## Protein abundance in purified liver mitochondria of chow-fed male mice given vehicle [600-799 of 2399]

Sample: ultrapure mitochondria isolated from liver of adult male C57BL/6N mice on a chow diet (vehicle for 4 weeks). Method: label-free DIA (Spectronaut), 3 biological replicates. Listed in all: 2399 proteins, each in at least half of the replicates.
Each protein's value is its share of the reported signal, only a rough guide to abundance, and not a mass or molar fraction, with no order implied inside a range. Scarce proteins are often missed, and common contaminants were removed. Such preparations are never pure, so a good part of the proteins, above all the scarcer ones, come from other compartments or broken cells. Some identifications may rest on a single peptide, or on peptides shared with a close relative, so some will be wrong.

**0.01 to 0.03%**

| gene | accession | description |
| --- | --- | --- |
| Abcb10 | Q9JI39 | ATP-binding cassette sub-family B member 10, mitochondrial |
| Abcb7 | Q61102 | Iron-sulfur clusters transporter ABCB7, mitochondrial |
| Acot2 | Q9QYR9 | Acyl-coenzyme A thioesterase 2, mitochondrial |
| Acot4 | Q8BWN8 | Peroxisomal succinyl-coenzyme A thioesterase |
| Acox3 | Q9EPL9 | Peroxisomal acyl-coenzyme A oxidase 3 |
| Acsf3 | Q3URE1 | Malonate--CoA ligase ACSF3, mitochondrial |
| Acsl6 | Q91WC3 | Long-chain-fatty-acid--CoA ligase 6 |
| Acss3 | Q14DH7 | Acyl-CoA synthetase short-chain family member 3, mitochondrial |
| Acta2/Actg2 | P62737 | Actin, aortic smooth muscle |
| Actn4 | P57780 | Alpha-actinin-4 |
| Afg3l2 | Q8JZQ2 | Mitochondrial inner membrane m-AAA protease component AFG3L2 |
| Ahcy | P50247 | Adenosylhomocysteinase |
| Akap1 | O08715 | A-kinase anchor protein 1, mitochondrial |
| Anxa6 | F8WIT2 | Annexin |
| Ap2a2 | P17427 | AP-2 complex subunit alpha-2 |
| Apoa1 | Q00623 | Apolipoprotein A-I |
| Apoc1 | P34928 | Apolipoprotein C-I |
| Aqp9 | Q9JJJ3 | Aquaporin-9 |
| Atp1b1 | P14094 | Sodium/potassium-transporting ATPase subunit beta-1 |
| Atp5if1 | O35143 | ATPase inhibitor, mitochondrial |
| Atp6v0d1 | P51863 | V-type proton ATPase subunit d 1 |
| Bcap31 | Q61335 | B-cell receptor-associated protein 31 |
| Bcl2l13 | P59017 | Bcl-2-like protein 13 |
| Bola3 | Q8CEI1 | BolA-like protein 3 |
| C3 | P01027 | Complement C3 |
| Ccdc47 | Q9D024 | PAT complex subunit CCDC47 |
| Cers2 | Q924Z4 | Ceramide synthase 2 |
| Ces1e | Q64176 | Carboxylesterase 1E |
| Ces2c | Q91WG0 | Acylcarnitine hydrolase |
| Cisd3 | B1AR13 | CDGSH iron-sulfur domain-containing protein 3, mitochondrial |
| Clpb | Q60649 | Mitochondrial disaggregase |
| Coa7 | Q921H9 | Cytochrome c oxidase assembly factor 7 |
| Coq3 | Q8BMS4 | Ubiquinone biosynthesis O-methyltransferase, mitochondrial |
| Coq6 | Q8R1S0 | Ubiquinone biosynthesis monooxygenase COQ6, mitochondrial |
| Coq7 | P97478 | NADPH-dependent 3-demethoxyubiquinone 3-hydroxylase, mitochondrial |
| Creg1 | O88668 | Protein CREG1 |
| Cryzl2 | Q3UNZ8 | Quinone oxidoreductase-like protein 2 |
| Ctsh | P49935 | Pro-cathepsin H |
| Cyp2a4 | P15392 | Cytochrome P450 2A4 |
| Cyp8b1 | O88962 | 7-alpha-hydroxycholest-4-en-3-one 12-alpha-hydroxylase |
| Dad1 | P61804 | Dolichyl-diphosphooligosaccharide--protein glycosyltransferase subunit DAD1 |
| Dcakd | Q8BHC4 | Dephospho-CoA kinase domain-containing protein |
| Dglucy | Q8BH86 | D-glutamate cyclase, mitochondrial |
| Dhtkd1 | A2ATU0 | 2-oxoadipate dehydrogenase complex component E1 |
| Dnajb11 | Q99KV1 | DnaJ homolog subfamily B member 11 |
| Dnajc19 | Q9CQV7 | Mitochondrial import inner membrane translocase subunit TIM14 |
| Dnajc3 | Q91YW3 | DnaJ homolog subfamily C member 3 |
| Echdc1 | Q9D9V3 | Ethylmalonyl-CoA decarboxylase |
| Ecsit | A0A0R4J174 | Evolutionarily conserved signaling intermediate in Toll pathway, mitochondrial |
| Eef2 | P58252 | Elongation factor 2 |
| Emc7 | Q9EP72 | Endoplasmic reticulum membrane protein complex subunit 7 |
| Enpep | P16406 | Glutamyl aminopeptidase |
| Erap1 | Q9EQH2 | Endoplasmic reticulum aminopeptidase 1 |
| Erp29 | P57759 | Endoplasmic reticulum resident protein 29 |
| Etfrf1 | Q91V16 | Electron transfer flavoprotein regulatory factor 1 |
| Faah | O08914 | Fatty-acid amide hydrolase 1 |
| Fbxo16 | Q9QZM9 | F-box only protein 16 |
| Fis1 | Q9CQ92 | Mitochondrial fission 1 protein |
| Fkbp11 | Q9D1M7 | Peptidyl-prolyl cis-trans isomerase FKBP11 |
| Fxyd1 | Q9Z239 | Phospholemman |
| Gapdh | P16858 | Glyceraldehyde-3-phosphate dehydrogenase |
| Ghitm | Q91VC9 | Growth hormone-inducible transmembrane protein |
| Glod4 | Q9CPV4 | Glyoxalase domain-containing protein 4 |
| Gm20390 | E9PZF0 | Nucleoside diphosphate kinase |
| Gsr | P47791 | Glutathione reductase, mitochondrial |
| H2-D1 | P01899 | H-2 class I histocompatibility antigen, D-B alpha chain |
| H2ac4/H2ac6/H2ac7/… | C0HKE1 | Histone H2A type 1-B |
| H2bc7/H2bc14/H2bc3/… | P10853 | Histone H2B type 1-F/J/L |
| Hdhd5 | Q91WM2 | Haloacid dehalogenase-like hydrolase domain-containing 5 |
| Hm13 | Q9D8V0 | Signal peptide peptidase |
| Hpd | P49429 | 4-hydroxyphenylpyruvate dioxygenase |
| Hsp90ab1 | P11499 | Heat shock protein HSP 90-beta |
| Htatip2 | Q9Z2G9 | Protein HTATIP2 |
| Htra2 | Q9JIY5 | Serine protease HTRA2, mitochondrial |
| Iqgap2 | Q3UQ44 | Ras GTPase-activating-like protein IQGAP2 |
| Irgm1 | Q60766 | Immunity-related GTPase family M protein 1 |
| Isca2 | Q9DCB8 | Iron-sulfur cluster assembly 2 homolog, mitochondrial |
| Lyrm4 | Q8K215 | LYR motif-containing protein 4 |
| Maip1 | Q8BHE8 | m-AAA protease-interacting protein 1, mitochondrial |
| Maoa | Q64133 | Amine oxidase [flavin-containing] A |
| Mbl2 | P41317 | Mannose-binding protein C |
| Mcat | Q8R3F5 | Malonyl-CoA-acyl carrier protein transacylase, mitochondrial |
| Mcee | Q9D1I5 | Methylmalonyl-CoA epimerase, mitochondrial |
| Micos13 | Q8R404 | MICOS complex subunit MIC13 |
| Mmaa | Q8C7H1 | Methylmalonic aciduria type A homolog, mitochondrial |
| Mmab | Q9D273 | Corrinoid adenosyltransferase MMAB |
| Mrpl13 | Q9D1P0 | Large ribosomal subunit protein uL13m |
| Mrpl17 | Q9D8P4 | Large ribosomal subunit protein bL17m |
| Mrpl37 | Q921S7 | Large ribosomal subunit protein mL37 |
| Mrpl43 | Q5RL20 | 39S ribosomal protein L43, mitochondrial |
| Mrpl9 | Q99N94 | Large ribosomal subunit protein bL9m |
| Mrps5 | Q99N87 | Small ribosomal subunit protein uS5m |
| Mtch1 | Q791T5 | Mitochondrial carrier homolog 1 |
| Mtdh | Q80WJ7 | Protein LYRIC |
| Mug1 | P28665 | Murinoglobulin-1 |
| Mup17 | B5X0G2 | Major urinary protein 17 |
| Nags | Q8R4H7 | N-acetylglutamate synthase, mitochondrial |
| Naxd | Q9CZ42 | ATP-dependent (S)-NAD(P)H-hydrate dehydratase |
| Naxe | Q8K4Z3 | NAD(P)H-hydrate epimerase |
| Ncln | Q8VCM8 | BOS complex subunit NCLN |
| Ndrg2 | Q9QYG0 | Protein NDRG2 |
| Ndufa1 | O35683 | NADH dehydrogenase [ubiquinone] 1 alpha subcomplex subunit 1 |
| Ndufa6 | Q9CQZ5 | NADH dehydrogenase [ubiquinone] 1 alpha subcomplex subunit 6 |
| Ndufaf1 | Q9CWX2 | Complex I intermediate-associated protein 30, mitochondrial |
| Ndufaf2 | Q59J78 | NADH dehydrogenase [ubiquinone] 1 alpha subcomplex assembly factor 2 |
| Nit1 | Q8VDK1 | Deaminated glutathione amidase |
| Ociad2 | Q9D8W7 | OCIA domain-containing protein 2 |
| Opa3 | Q505D7 | Optic atrophy 3 protein homolog |
| Ostc | Q78XF5 | Oligosaccharyltransferase complex subunit OSTC |
| Pafah2 | Q8VDG7 | Platelet-activating factor acetylhydrolase 2, cytoplasmic |
| Pam16 | Q9CQV1 | Mitochondrial import inner membrane translocase subunit TIM16 |
| Park7 | Q99LX0 | Parkinson disease protein 7 homolog |
| Pdk2 | Q9JK42 | [Pyruvate dehydrogenase (acetyl-transferring)] kinase isozyme 2, mitochondrial |
| Pex11b | Q9Z210 | Peroxisomal membrane protein 11B |
| Pex16 | Q91XC9 | Peroxisomal membrane protein PEX16 |
| Pex26 | Q8BGI5 | Peroxisome assembly protein 26 |
| Pex3 | Q9QXY9 | Peroxisomal biogenesis factor 3 |
| Pex6 | Q99LC9 | Peroxisomal ATPase PEX6 |
| Pitrm1 | Q8K411 | Presequence protease, mitochondrial |
| Pm20d1 | Q8C165 | N-fatty-acyl-amino acid synthase/hydrolase PM20D1 |
| Pnpla8 | Q8K1N1 | Calcium-independent phospholipase A2-gamma |
| Pnpt1 | Q8K1R3 | Polyribonucleotide nucleotidyltransferase 1, mitochondrial |
| Ppbp | Q9EQI5 | Chemokine subfamily B Cys-X-Cys |
| Ppox | P51175 | Protoporphyrinogen oxidase |
| Prdx6 | Q6GT24 | Peroxiredoxin-6 |
| Preb | Q9WUQ2 | Guanine nucleotide-exchange factor SEC12 |
| Prxl2a | Q9CYH2 | Peroxiredoxin-like 2A |
| Ptcd3 | Q14C51 | Small ribosomal subunit protein mS39 |
| Ptges2 | Q8BWM0 | Prostaglandin E synthase 2 |
| Q8VE95 | Q8VE95 | UPF0598 protein C8orf82 homolog |
| Rab10 | P61027 | Ras-related protein Rab-10 |
| Rab11b | P46638 | Ras-related protein Rab-11B |
| Rab14 | Q91V41 | Ras-related protein Rab-14 |
| Rab5c | P35278 | Ras-related protein Rab-5C |
| Rdx | P26043 | Radixin |
| Rgn | Q64374 | Regucalcin |
| Rhot1 | Q8BG51 | Mitochondrial Rho GTPase 1 |
| Rpl10 | Q6ZWV3 | Large ribosomal subunit protein uL16 |
| Rpl11 | Q9CXW4 | Large ribosomal subunit protein uL5 |
| Rpl14 | Q9CR57 | Large ribosomal subunit protein eL14 |
| Rpl18a | P62717 | Large ribosomal subunit protein eL20 |
| Rpl21 | O09167 | Large ribosomal subunit protein eL21 |
| Rpl23 | P62830 | Large ribosomal subunit protein uL14 |
| Rpl27 | P61358 | Large ribosomal subunit protein eL27 |
| Rpl30 | P62889 | Large ribosomal subunit protein eL30 |
| Rpl32 | P62911 | Large ribosomal subunit protein eL32 |
| Rpl34 | Q9D1R9 | Large ribosomal subunit protein eL34 |
| Rpl36a | P83882 | Large ribosomal subunit protein eL42 |
| Rplp1 | P47955 | Large ribosomal subunit protein P1 |
| Rtn4ip1 | A0A0R4J0S3 | Reticulon-4-interacting protein 1, mitochondrial |
| Rttn | Q8R4Y8 | Rotatin |
| Scd1 | P13516 | Acyl-CoA desaturase 1 |
| Sdhc | Q9CZB0 | Succinate dehydrogenase cytochrome b560 subunit, mitochondrial |
| Sec61a1 | P61620 | Protein transport protein Sec61 subunit alpha isoform 1 |
| Sec61g | P60060 | Protein transport protein Sec61 subunit gamma |
| Serpina3k | A0A0R4J0I1 | Serine protease inhibitor A3K |
| Sfxn2 | Q925N2 | Sideroflexin-2 |
| Sfxn5 | Q925N0 | Sideroflexin-5 |
| Shmt1 | P50431 | Serine hydroxymethyltransferase, cytosolic |
| Sirt3 | Q8R104 | NAD-dependent protein deacetylase sirtuin-3 |
| Sirt5 | Q8K2C6 | NAD-dependent protein deacylase sirtuin-5, mitochondrial |
| Slc10a1 | O08705 | Hepatic sodium/bile acid cotransporter |
| Slc22a28 | B2RT89 | Predicted gene, EG434674 |
| Slc25a45 | Q8CFJ7 | Solute carrier family 25 member 45 |
| Slc37a4 | A0A1L1SUI3 | Solute carrier family 37 (glucose-6-phosphate transporter), member 4 |
| Slco1a1 | Q9QXZ6 | Solute carrier organic anion transporter family member 1A1 |
| Slco1b2 | Q9JJL3 | Solute carrier organic anion transporter family member 1B2 |
| Slirp | Q9D8T7 | SRA stem-loop-interacting RNA-binding protein, mitochondrial |
| Soat2 | O88908 | Sterol O-acyltransferase 2 |
| Spcs1 | A0A2I3BRW0 | Microsomal signal peptidase 12 kDa subunit |
| Spcs2 | Q9CYN2 | Signal peptidase complex subunit 2 |
| Spcs3 | Q6ZWQ7 | Signal peptidase complex subunit 3 |
| Spr | G3UXX3 | Sepiapterin reductase |
| Srpra | Q9DBG7 | Signal recognition particle receptor subunit alpha |
| Srprb | P47758 | Signal recognition particle receptor subunit beta |
| Ssbp1 | Q8R2K3 | Single-stranded DNA-binding protein, mitochondrial |
| Ssr3 | Q9DCF9 | Translocon-associated protein subunit gamma |
| Stbd1 | Q8C7E7 | Starch-binding domain-containing protein 1 |
| Sts | P50427 | Steryl-sulfatase |
| Sugct | Q7TNE1 | Succinyl-CoA:glutarate CoA-transferase |
| Surf4 | Q64310 | Surfeit locus protein 4 |
| Timm17b | Q9Z0V7 | Mitochondrial import inner membrane translocase subunit Tim17-B |
| Timm21 | Q8CCM6 | Mitochondrial import inner membrane translocase subunit Tim21 |
| Tmbim6 | Q9D2C7 | Bax inhibitor 1 |
| Tmed10 | Q9D1D4 | Transmembrane emp24 domain-containing protein 10 |
| Tmem126a | Q9D8Y1 | Transmembrane protein 126A |
| Tmem214 | Q8BM55 | Transmembrane protein 214 |
| Tomm40 | Q9QYA2 | Mitochondrial import receptor subunit TOM40 homolog |
| Tpp1 | O89023 | Tripeptidyl-peptidase 1 |
| Trabd | Q99JY4 | TraB domain-containing protein |
| Tsfm | Q9CZR8 | Elongation factor Ts, mitochondrial |
| Tysnd1 | Q9DBA6 | Peroxisomal leader peptide-processing protease |
| Uggt1 | Q6P5E4 | UDP-glucose:glycoprotein glucosyltransferase 1 |
| Ugt1a5 | B2RT14 | UDP-glucuronosyltransferase |
| Ugt2b35 | Q8BJL9 | UDP-glucuronosyltransferase |
| Ugt3a1 | Q3UP75 | UDP-glucuronosyltransferase 3A1 |
| Uqcr11 | Q9CPX8 | Cytochrome b-c1 complex subunit 10 |
| Vkorc1 | Q9CRC0 | Vitamin K epoxide reductase complex subunit 1 |
| Yars2 | Q8BYL4 | Tyrosine--tRNA ligase, mitochondrial |
| Ywhaz | P63101 | 14-3-3 protein zeta/delta |